Title: Oryza sativa P0580A11.134 (Os07g0513000 protein)

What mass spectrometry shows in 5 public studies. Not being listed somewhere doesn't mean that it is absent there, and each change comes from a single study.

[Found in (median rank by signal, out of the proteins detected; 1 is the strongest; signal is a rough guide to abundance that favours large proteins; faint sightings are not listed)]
• seedling: #67 of 4200 (1 study)
• leaf: #180 of 7500 (3 studies, 77 to 800)

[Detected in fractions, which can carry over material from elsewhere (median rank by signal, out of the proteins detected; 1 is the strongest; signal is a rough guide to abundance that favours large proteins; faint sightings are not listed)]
• leaf, plasma membrane: #440 of 2000 (1 study)

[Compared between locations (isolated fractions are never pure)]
• seed vs leaf — Oryza sativa — 9.9-fold lower (n=3)